pa2g4b (Proliferation-associated 2G4, b) in Danio rerio

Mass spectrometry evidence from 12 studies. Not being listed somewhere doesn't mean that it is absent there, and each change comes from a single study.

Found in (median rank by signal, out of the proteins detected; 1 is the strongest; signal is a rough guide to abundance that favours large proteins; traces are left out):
  liver | no. 230 of 5200 (1 study)
  embryo | no. 240 of 2700 (2 studies, 120 to 360)
  PAC2 cells | no. 410 of 6400 (1 study)
  atrium | no. 650 of 5300 (1 study)
  larval trunk | no. 780 of 5700 (1 study)
  ventricle | no. 790 of 5000 (1 study)
  endothelial cells | no. 530 of 2000 (1 study)
  eye | no. 700 of 2700 (1 study)
  sperm | no. 1800 of 4700 (1 study)
  larva | no. 1800 of 3700 (2 studies, 270 to 3300)

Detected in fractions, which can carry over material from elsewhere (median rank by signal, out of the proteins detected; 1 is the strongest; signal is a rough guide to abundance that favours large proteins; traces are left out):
  lens, cortex | no. 430 of 1600 (1 study)

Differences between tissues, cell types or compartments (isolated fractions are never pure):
  lens nucleus vs lens cortex [lens of adult wild-type AB zebrafish]: 1.7-fold lower (n=3)